## Sus scrofa EPHB4 (receptor protein-tyrosine kinase)

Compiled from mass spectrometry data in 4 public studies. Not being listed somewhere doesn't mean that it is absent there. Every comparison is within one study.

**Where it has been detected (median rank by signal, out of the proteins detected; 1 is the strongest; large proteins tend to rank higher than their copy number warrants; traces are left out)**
  anterior pituitary cells  #2200 of 6400 (1 study)
  endometrium  #2800 of 5100 (1 study)
  granulosa cells  #2900 of 4300 (1 study)
  pancreatic ductal organoids  #4500 of 8300 (1 study)